## Membrane protein insertase YidC (yidC), Flavobacterium johnsoniae

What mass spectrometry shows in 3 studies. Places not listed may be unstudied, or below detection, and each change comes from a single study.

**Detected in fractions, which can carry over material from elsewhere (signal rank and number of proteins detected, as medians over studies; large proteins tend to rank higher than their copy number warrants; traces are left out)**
  cultured cells, membranes	rank 110 of 1700 (2 studies, 87 to 130)
  cultured cells, soluble fraction	rank 510 of 2400 (1 study)
  cultured cells, outer membrane	rank 540 of 1800 (1 study)